# Arabidopsis thaliana ULP2B (Probable ubiquitin-like-specific protease 2B) [Q8L7S0]

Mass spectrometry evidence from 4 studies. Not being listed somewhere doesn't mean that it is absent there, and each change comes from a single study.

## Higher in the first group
- nitrogen starvation vs control with nitrogen, in atg8 nine-gene mutant [Arabidopsis thaliana plants]: 1.7-fold (n=4)

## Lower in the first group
- Cvi-0 vs Col-0, imbibed seeds, polysomal fraction [seeds of Arabidopsis thaliana accession Cvi-0 vs seeds of Arabidopsis thaliana accession Col-0]: 3.1-fold (n=3)

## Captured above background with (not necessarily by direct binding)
- TRB1-GFP pull-down vs EDS1-GFP background control [anti-GFP pull-downs from nuclei-enriched extracts of leaves of transgenic Arabidopsis thaliana plants]: 4-fold (n=3)
- TRB3-GFP pull-down vs EDS1-GFP background control [anti-GFP pull-downs from nuclei-enriched extracts of leaves of transgenic Arabidopsis thaliana plants]: 4.5-fold (n=3)
- CHR4 pull-down vs YFP alone [GFP-trap pull-downs from nuclei of Arabidopsis thaliana shoot tissue]: 42-fold (n=3)
- AP1 pull-down vs YFP alone [GFP-trap pull-downs from nuclei of Arabidopsis thaliana shoot tissue]: quantified only in AP1 bait (n=3)